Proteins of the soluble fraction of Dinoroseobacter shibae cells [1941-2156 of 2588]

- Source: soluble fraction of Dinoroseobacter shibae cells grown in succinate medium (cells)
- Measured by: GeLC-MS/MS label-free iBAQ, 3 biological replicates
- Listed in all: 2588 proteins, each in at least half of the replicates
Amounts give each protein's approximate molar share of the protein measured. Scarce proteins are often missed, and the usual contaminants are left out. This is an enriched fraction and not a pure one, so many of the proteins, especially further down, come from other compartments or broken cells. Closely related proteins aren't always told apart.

id	protein	amount (ppm)	seen in
Dshi_3797	Asp/Glu/Hydantoin racemase[Dinoroseobacter shibae DFL-12 DSM 16493]	22	3/3
Dshi_3827	phenylacetic acid degradation protein PaaZ[Dinoroseobacter shibae DFL-12 DSM 16493]	22	3/3
Dshi_2950	Lysophospholipase L1 and related esterase-like protein	22	3/3
Dshi_3206	transcriptional regulator[Dinoroseobacter shibae DFL-12 DSM 16493]	22	3/3
Dshi_1905	Uncharacterized protein	22	3/3
Dshi_3360	flagellar biosynthesis regulatory protein FlaF[Dinoroseobacter shibae DFL-12 DSM 16493]	22	3/3
Dshi_2513	Uncharacterized protein	22	3/3
Dshi_3844	cyclic nucleotide-binding protein[Dinoroseobacter shibae DFL-12 DSM 16493]	22	3/3
Dshi_4162	glycosyl transferase group 1[Dinoroseobacter shibae DFL-12 DSM 16493]	22	3/3
Dshi_0992	type III restriction protein res subunit[Dinoroseobacter shibae DFL-12 DSM 16493]	22	3/3
Dshi_1412	Uncharacterized protein	22	3/3
Dshi_3598	ErfK/YbiS/YcfS/YnhG family protein[Dinoroseobacter shibae DFL-12 DSM 16493]	22	3/3
Dshi_1130	SAF domain protein[Dinoroseobacter shibae DFL-12 DSM 16493]	22	3/3
Dshi_3476	protocatechuate 3,4-dioxygenase alpha chain[Dinoroseobacter shibae DFL-12 DSM 16493]	22	3/3
Dshi_1916	Uncharacterized protein	22	3/3
Dshi_4203	TRAP transporter - DctP subunit precursor[Dinoroseobacter shibae DFL-12 DSM 16493]	21	3/3
Dshi_2395	transcriptional regulator[Dinoroseobacter shibae DFL-12 DSM 16493]	21	3/3
Dshi_1825	phosphate acetyl transferase[Dinoroseobacter shibae DFL-12 DSM 16493]	21	3/3
Dshi_0986	helix-turn-helix domain protein[Dinoroseobacter shibae DFL-12 DSM 16493]	21	3/3
Dshi_3494	ErfK/YbiS/YcfS/YnhG family protein[Dinoroseobacter shibae DFL-12 DSM 16493]	21	3/3
Dshi_0447	transcriptional regulator[Dinoroseobacter shibae DFL-12 DSM 16493]	21	3/3
Dshi_1270	oxidoreductase domain protein[Dinoroseobacter shibae DFL-12 DSM 16493]	21	3/3
Dshi_3088	Lipoprotein	21	3/3
Dshi_1893	LOV-regulator, Blue-light sensing[Dinoroseobacter shibae DFL-12 DSM 16493]	21	3/3
Dshi_3568	Uncharacterized protein	21	3/3
Dshi_1709	small conductance mechanosensitive channel[Dinoroseobacter shibae DFL-12 DSM 16493]	21	3/3
Dshi_0434	carbamate kinase[Dinoroseobacter shibae DFL-12 DSM 16493]	21	3/3
Dshi_0047	Phage-Barnase-EndoU-ColicinE5/D-RelE like nuclease 3 domain-containing protein	21	3/3
Dshi_2477	putative leucine-responsive regulatory protein[Dinoroseobacter shibae DFL-12 DSM 16493]	21	3/3
Dshi_2772	SCP domain-containing protein	21	3/3
Dshi_1613	UPF0053 inner membrane protein[Dinoroseobacter shibae DFL-12 DSM 16493]	21	3/3
Dshi_1291	DNA alkylation repair enzyme[Dinoroseobacter shibae DFL-12 DSM 16493]	21	3/3
Dshi_0640	peptidase S49[Dinoroseobacter shibae DFL-12 DSM 16493]	21	3/3
Dshi_2859	Uncharacterized protein	21	3/3
Dshi_3969	Uncharacterized protein	21	3/3
Dshi_1715	Sulfotransferase	21	3/3
Dshi_2951	hypothetical protein[Dinoroseobacter shibae DFL-12 DSM 16493]	20	3/3
Dshi_0546	ABC-type sugar / sn-glycerol-3-phosphate import[Dinoroseobacter shibae DFL-12 DSM 16493]	20	3/3
Dshi_1570	Lipoprotein	20	3/3
Dshi_1484	MobA-like NTP transferase domain-containing protein	20	3/3
Dshi_0022	DUF3011 domain-containing protein	20	3/3
Dshi_2162	Uncharacterized protein	20	3/3
Dshi_0386	N-formylglutamate amidohydrolase[Dinoroseobacter shibae DFL-12 DSM 16493]	20	3/3
Dshi_1310	Sulfotransferase	20	3/3
Dshi_0800	transcriptional regulator[Dinoroseobacter shibae DFL-12 DSM 16493]	20	3/3
Dshi_0257	peptidase S8 and S53 subtilisin kexin sedolisin[Dinoroseobacter shibae DFL-12 DSM 16493]	20	3/3
Dshi_1451	ABC transporter related[Dinoroseobacter shibae DFL-12 DSM 16493]	20	3/3
coaX	Type III pantothenate kinase	20	3/3
Dshi_3423	RNA polymerase sigma factor[Dinoroseobacter shibae DFL-12 DSM 16493]	20	3/3
Dshi_3375	DNA replication and repair protein RecF[Dinoroseobacter shibae DFL-12 DSM 16493]	20	3/3
Dshi_1936	TIGR01620 family protein	20	3/3
arcA	Arginine deiminase	20	3/3
Dshi_3063	Thiol:disulfide interchange protein TlpA[Dinoroseobacter shibae DFL-12 DSM 16493]	20	3/3
Dshi_2852	transcriptional regulator[Dinoroseobacter shibae DFL-12 DSM 16493]	20	3/3
rimM	Ribosome maturation factor RimM	20	3/3
Dshi_0929	UspA domain protein[Dinoroseobacter shibae DFL-12 DSM 16493]	20	3/3
Dshi_3364	putative flagellar hook-length control protein[Dinoroseobacter shibae DFL-12 DSM 16493]	20	3/3
Dshi_2770	putative magnesium transporter[Dinoroseobacter shibae DFL-12 DSM 16493]	20	3/3
Dshi_0708	Glycosyl hydrolase family 32 N-terminal domain-containing protein	20	3/3
dut	Deoxyuridine 5'-triphosphate nucleotidohydrolase	20	3/3
Dshi_3216	CRISPR-associated protein	20	3/3
recO	DNA repair protein RecO	20	3/3
Dshi_3633	N,N-dimethylformamidase beta subunit-like C-terminal domain-containing protein	20	3/3
Dshi_3391	putative metallo-beta-lactamase family protein[Dinoroseobacter shibae DFL-12 DSM 16493]	20	3/3
Dshi_3180	nitrite reductase precursor[Dinoroseobacter shibae DFL-12 DSM 16493]	19	3/3
Dshi_1073	methionine synthase[Dinoroseobacter shibae DFL-12 DSM 16493]	19	3/3
Dshi_0969	mannitol dehydrogenase domain protein[Dinoroseobacter shibae DFL-12 DSM 16493]	19	3/3
Dshi_1196	two component, sigma54 specific, transcriptional[Dinoroseobacter shibae DFL-12 DSM 16493]	19	3/3
Dshi_1044	transcriptional regulator[Dinoroseobacter shibae DFL-12 DSM 16493]	19	3/3
Dshi_2591	transcriptional regulator[Dinoroseobacter shibae DFL-12 DSM 16493]	19	3/3
Dshi_2862	Glycosyltransferase 2-like domain-containing protein	19	3/3
Dshi_3958	DSBA oxidoreductase[Dinoroseobacter shibae DFL-12 DSM 16493]	19	3/3
Dshi_3329	enoyl-CoA hydratase/isomerase[Dinoroseobacter shibae DFL-12 DSM 16493]	19	3/3
Dshi_1126	type II secretion system protein E[Dinoroseobacter shibae DFL-12 DSM 16493]	19	3/3
Dshi_1442	peroxidase[Dinoroseobacter shibae DFL-12 DSM 16493]	19	3/3
Dshi_0716	transcriptional regulator[Dinoroseobacter shibae DFL-12 DSM 16493]	19	3/3
Dshi_2581	DUF3108 domain-containing protein	19	3/3
Dshi_1011	ferric uptake regulator[Dinoroseobacter shibae DFL-12 DSM 16493]	19	3/3
Dshi_2445	transcriptional regulator[Dinoroseobacter shibae DFL-12 DSM 16493]	19	3/3
Dshi_0108	GT-D fold-like domain-containing protein	19	3/3
Dshi_0244	alanine dehydrogenase[Dinoroseobacter shibae DFL-12 DSM 16493]	19	3/3
Dshi_1017	TonB-dependent heme/hemoglobin receptor family[Dinoroseobacter shibae DFL-12 DSM 16493]	19	3/3
Dshi_3718	transcriptional regulator[Dinoroseobacter shibae DFL-12 DSM 16493]	19	3/3
Dshi_3126	putative periplasmic iron-binding protein[Dinoroseobacter shibae DFL-12 DSM 16493]	19	3/3
Dshi_2005	putative cytochrome c peroxidase[Dinoroseobacter shibae DFL-12 DSM 16493]	19	3/3
Dshi_3480	transcriptional regulator ModE[Dinoroseobacter shibae DFL-12 DSM 16493]	19	3/3
Dshi_3004	transcriptional regulator[Dinoroseobacter shibae DFL-12 DSM 16493]	19	3/3
Dshi_0452	coenzyme PQQ biosynthesis protein C[Dinoroseobacter shibae DFL-12 DSM 16493]	19	3/3
Dshi_1797	Uncharacterized protein	19	3/3
Dshi_3536	magnesium-chelatase subunit H[Dinoroseobacter shibae DFL-12 DSM 16493]	19	3/3
Dshi_1046	amidase[Dinoroseobacter shibae DFL-12 DSM 16493]	19	3/3
Dshi_0481	Sulphur oxidation protein SoxZ	19	3/3
Dshi_2801	cytochrome c[Dinoroseobacter shibae DFL-12 DSM 16493]	19	3/3
Dshi_2012	putative ABC transporter inner membrane[Dinoroseobacter shibae DFL-12 DSM 16493]	19	2/3
Dshi_0607	TRAP dicarboxylate transporter- DctP subunit[Dinoroseobacter shibae DFL-12 DSM 16493]	18	3/3
Dshi_2331	ABM domain-containing protein	18	3/3
Dshi_0995	transcriptional regulator[Dinoroseobacter shibae DFL-12 DSM 16493]	18	3/3
Dshi_3200	protein of unknown function DUF861 cupin_3[Dinoroseobacter shibae DFL-12 DSM 16493]	18	3/3
Dshi_0373	acyl-CoA synthetase[Dinoroseobacter shibae DFL-12 DSM 16493]	18	3/3
Dshi_0026	NAD-dependent epimerase/dehydratase[Dinoroseobacter shibae DFL-12 DSM 16493]	18	3/3
Dshi_0869	Phosphatidic acid phosphatase type 2/haloperoxidase domain-containing protein	18	3/3
Dshi_1486	BCCT transporter[Dinoroseobacter shibae DFL-12 DSM 16493]	18	3/3
Dshi_3976	CagE TrbE VirB component of type IV transporter[Dinoroseobacter shibae DFL-12 DSM 16493]	18	3/3
Dshi_1536	phosphate import ATP-binding protein[Dinoroseobacter shibae DFL-12 DSM 16493]	18	3/3
Dshi_2237	Uncharacterized protein	18	3/3
Dshi_0211	integral membrane sensor signal transduction[Dinoroseobacter shibae DFL-12 DSM 16493]	18	3/3
Dshi_1596	HTH tetR-type domain-containing protein	18	3/3
Dshi_2929	putative alpha/beta hydrolase[Dinoroseobacter shibae DFL-12 DSM 16493]	18	3/3
Dshi_1284	chorismate mutase related enzyme[Dinoroseobacter shibae DFL-12 DSM 16493]	18	3/3
Dshi_0206	Phospholipid/glycerol acyltransferase domain-containing protein	17	3/3
Dshi_1477	Usg family protein[Dinoroseobacter shibae DFL-12 DSM 16493]	17	2/3
Dshi_1427	citrate CoA-transferase[Dinoroseobacter shibae DFL-12 DSM 16493]	17	3/3
ybeY	Endoribonuclease YbeY	17	3/3
Dshi_0140	VacJ family lipoprotein[Dinoroseobacter shibae DFL-12 DSM 16493]	17	2/3
Dshi_3246	flagellum-specific ATP synthase[Dinoroseobacter shibae DFL-12 DSM 16493]	17	3/3
Dshi_2610	ribosomal large subunit pseudouridine synthase[Dinoroseobacter shibae DFL-12 DSM 16493]	17	3/3
Dshi_1319	DUF3291 domain-containing protein	17	2/3
Dshi_2759	putative oxidoreductase[Dinoroseobacter shibae DFL-12 DSM 16493]	17	3/3
Dshi_0747	lipoprotein releasing system[Dinoroseobacter shibae DFL-12 DSM 16493]	17	3/3
Dshi_1659	metal ABC transporter substrate-binding[Dinoroseobacter shibae DFL-12 DSM 16493]	17	3/3
Dshi_0256	Inhibitor I9 domain-containing protein	17	3/3
Dshi_1707	putative acyl-CoA N-acyltransferases (Nat)[Dinoroseobacter shibae DFL-12 DSM 16493]	17	3/3
Dshi_3641	CagE TrbE VirB component of type IV transporter[Dinoroseobacter shibae DFL-12 DSM 16493]	17	3/3
Dshi_3750	plasmid stabilization system protein[Dinoroseobacter shibae DFL-12 DSM 16493]	17	2/3
Dshi_1848	Nitrile hydratase beta subunit domain-containing protein	17	3/3
Dshi_1823	HEPN domain-containing protein	17	3/3
Dshi_2125	HTH-type transcriptional regulator[Dinoroseobacter shibae DFL-12 DSM 16493]	17	3/3
Dshi_0612	beta-lactamase domain protein[Dinoroseobacter shibae DFL-12 DSM 16493]	17	3/3
Dshi_0832	Peptidase M48 Ste24p	17	3/3
Dshi_0335	putative mercuric reductase MerA[Dinoroseobacter shibae DFL-12 DSM 16493]	17	3/3
Dshi_0339	protein of unknown function DUF849[Dinoroseobacter shibae DFL-12 DSM 16493]	17	3/3
Dshi_0671	ribosomal RNA small subunit methyltransferase C[Dinoroseobacter shibae DFL-12 DSM 16493]	17	3/3
Dshi_0901	ABC transporter related[Dinoroseobacter shibae DFL-12 DSM 16493]	17	3/3
Dshi_0463	transposase[Dinoroseobacter shibae DFL-12 DSM 16493]	17	3/3
Dshi_3350	selenide, water dikinase[Dinoroseobacter shibae DFL-12 DSM 16493]	16	3/3
Dshi_2789	hypothetical protein[Dinoroseobacter shibae DFL-12 DSM 16493]	16	3/3
Dshi_3108	putative protein-disulfide isomerase[Dinoroseobacter shibae DFL-12 DSM 16493]	16	3/3
Dshi_1343	Sec-independent translocation protein[Dinoroseobacter shibae DFL-12 DSM 16493]	16	3/3
Dshi_0981	protein tyrosine phosphatase[Dinoroseobacter shibae DFL-12 DSM 16493]	16	3/3
Dshi_0202	protein of unknown function DUF1491[Dinoroseobacter shibae DFL-12 DSM 16493]	16	3/3
Dshi_3807	NADH dehydrogenase (quinone)[Dinoroseobacter shibae DFL-12 DSM 16493]	16	3/3
Dshi_2720	putative endonuclease/exonuclease/phosphatase[Dinoroseobacter shibae DFL-12 DSM 16493]	16	3/3
Dshi_1328	proton-translocating NADH-quinone[Dinoroseobacter shibae DFL-12 DSM 16493]	16	3/3
Dshi_2986	YgjP-like metallopeptidase domain-containing protein	16	3/3
Dshi_2783	N-acetylmuramoyl-L-alanine amidase	16	3/3
Dshi_3354	predicted ATPase involved in cell division FtsE[Dinoroseobacter shibae DFL-12 DSM 16493]	16	3/3
Dshi_3093	Uncharacterized protein	16	3/3
Dshi_3470	peptidase M48 Ste24p[Dinoroseobacter shibae DFL-12 DSM 16493]	16	3/3
Dshi_2042	taurin--pyruvate aminotransferase[Dinoroseobacter shibae DFL-12 DSM 16493]	16	3/3
Dshi_3823	transcriptional regulator PaaY[Dinoroseobacter shibae DFL-12 DSM 16493]	16	3/3
Dshi_3818	phenylacetate-CoA oxygenase[Dinoroseobacter shibae DFL-12 DSM 16493]	16	3/3
Dshi_2260	Uncharacterized protein	16	2/3
Dshi_1406	response regulator receiver protein[Dinoroseobacter shibae DFL-12 DSM 16493]	16	3/3
Dshi_0454	coenzyme PQQ biosynthesis protein E[Dinoroseobacter shibae DFL-12 DSM 16493]	16	3/3
Dshi_3232	DUF2794 domain-containing protein	15	3/3
Dshi_0014	Glycosyltransferase	15	3/3
Dshi_1250	ABC transporter related[Dinoroseobacter shibae DFL-12 DSM 16493]	15	3/3
Dshi_0819	Lipoprotein	15	3/3
Dshi_4200	carbon monoxide dehydrogenase medium chain CoxM[Dinoroseobacter shibae DFL-12 DSM 16493]	15	3/3
Dshi_0949	Gamma-glutamyl kinase	15	3/3
Dshi_0727	transcriptional regulator[Dinoroseobacter shibae DFL-12 DSM 16493]	15	3/3
Dshi_2152	DUF3179 domain-containing protein	15	3/3
Dshi_0485	MSP domain-containing protein	15	2/3
Dshi_3596	multicopper oxidase[Dinoroseobacter shibae DFL-12 DSM 16493]	15	3/3
Dshi_0990	putative DNA helicase related protein[Dinoroseobacter shibae DFL-12 DSM 16493]	15	3/3
Dshi_2309	arginase[Dinoroseobacter shibae DFL-12 DSM 16493]	15	3/3
Dshi_4199	transcriptional regulator, TetR family[Dinoroseobacter shibae DFL-12 DSM 16493]	15	3/3
Dshi_4029	chromosome segregation and condensation protein[Dinoroseobacter shibae DFL-12 DSM 16493]	15	3/3
Dshi_2304	putative regulator of cell morphogenesis and NO[Dinoroseobacter shibae DFL-12 DSM 16493]	15	3/3
Dshi_2978	RNA polymerase sigma 32 factor[Dinoroseobacter shibae DFL-12 DSM 16493]	15	3/3
Dshi_2057	DUF1178 family protein	15	3/3
Dshi_0032	three-deoxy-D-manno-octulosonic-acid transferase[Dinoroseobacter shibae DFL-12 DSM 16493]	15	3/3
Dshi_5002	hypothtical protein[Dinoroseobacter shibae DFL-12 DSM 16493]	15	3/3
Dshi_0938	transcriptional regulator[Dinoroseobacter shibae DFL-12 DSM 16493]	15	3/3
Dshi_2446	putative dihydrodipicolinate synthetase[Dinoroseobacter shibae DFL-12 DSM 16493]	15	3/3
Dshi_1673	phosphatase[Dinoroseobacter shibae DFL-12 DSM 16493]	15	3/3
ttcA	tRNA-cytidine(32) 2-sulfurtransferase	14	3/3
Dshi_3229	MiaB-like tRNA modifying enzyme[Dinoroseobacter shibae DFL-12 DSM 16493]	14	3/3
Dshi_2268	TadE-like domain-containing protein	14	3/3
Dshi_0016	lytic murein transglycosylase[Dinoroseobacter shibae DFL-12 DSM 16493]	14	3/3
Dshi_3513	methoxyneurosporene dehydrogenase[Dinoroseobacter shibae DFL-12 DSM 16493]	14	3/3
Dshi_1658	metal transport system ATP-binding protein[Dinoroseobacter shibae DFL-12 DSM 16493]	14	3/3
Dshi_3422	Transmembrane anti-sigma factor	14	3/3
Dshi_0958	TRAP dicarboxylate transporter[Dinoroseobacter shibae DFL-12 DSM 16493]	14	2/3
Dshi_1383	ABC transporter related[Dinoroseobacter shibae DFL-12 DSM 16493]	14	3/3
Dshi_2726	Uncharacterized protein	14	2/3
Dshi_0839	acyl-CoA dehydrogenase domain protein[Dinoroseobacter shibae DFL-12 DSM 16493]	14	3/3
Dshi_0332	ribonuclease P protein component[Dinoroseobacter shibae DFL-12 DSM 16493]	14	3/3
Dshi_3541	putative photosynthetic complex assembly[Dinoroseobacter shibae DFL-12 DSM 16493]	14	3/3
Dshi_2971	Aspartyl-trna synthetase	14	3/3
Dshi_3220	cas1: CRISPR-associated protein Cas1[Dinoroseobacter shibae DFL-12 DSM 16493]	14	3/3
Dshi_0837	glutathione S-transferase domain protein[Dinoroseobacter shibae DFL-12 DSM 16493]	13	3/3
Dshi_2269	TadE family protein	13	3/3
Dshi_0245	transcriptional regulator[Dinoroseobacter shibae DFL-12 DSM 16493]	13	3/3
Dshi_2779	BAX inhibitor (BI)-1/YccA family protein	13	3/3
Dshi_3665	transcriptional modulator of MazE/toxin[Dinoroseobacter shibae DFL-12 DSM 16493]	13	2/3
Dshi_1525	HTH-type transcriptional regulator[Dinoroseobacter shibae DFL-12 DSM 16493]	13	3/3
Dshi_0637	glyoxalase/bleomycin resistance[Dinoroseobacter shibae DFL-12 DSM 16493]	13	3/3
Dshi_0456	MoxR-like ATPase[Dinoroseobacter shibae DFL-12 DSM 16493]	13	3/3
Dshi_1926	primosomal protein N[Dinoroseobacter shibae DFL-12 DSM 16493]	13	3/3
Dshi_0742	protein of unknown function UPF0118[Dinoroseobacter shibae DFL-12 DSM 16493]	13	3/3
Dshi_2818	HAD-like hydrolase[Dinoroseobacter shibae DFL-12 DSM 16493]	13	3/3
Dshi_0483	Leucine-binding protein domain-containing protein	13	3/3
Dshi_3138	AB hydrolase-1 domain-containing protein	13	2/3
Dshi_1179	YhdP central domain-containing protein	13	3/3
Dshi_3912	ferritin Dps family protein[Dinoroseobacter shibae DFL-12 DSM 16493]	13	3/3
Dshi_1276	ABC transporter related[Dinoroseobacter shibae DFL-12 DSM 16493]	13	3/3
Dshi_0665	nitrogen fixation protein fixG[Dinoroseobacter shibae DFL-12 DSM 16493]	13	3/3
Dshi_2782	PAS fold-4 domain-containing protein	13	3/3
hisE	Phosphoribosyl-ATP pyrophosphatase	13	3/3
Dshi_1992	Glycosyltransferase subfamily 4-like N-terminal domain-containing protein	13	3/3
Dshi_3790	heavy metal-dependent transcription regulator[Dinoroseobacter shibae DFL-12 DSM 16493]	13	3/3
Dshi_3821	phenylacetate-CoA oxygenase[Dinoroseobacter shibae DFL-12 DSM 16493]	13	3/3
rpmC	Large ribosomal subunit protein uL29	13	3/3
Dshi_0594	rod shape-determining protein MreC[Dinoroseobacter shibae DFL-12 DSM 16493]	13	3/3
Dshi_3164	ferredoxin-type protein NapG[Dinoroseobacter shibae DFL-12 DSM 16493]	13	3/3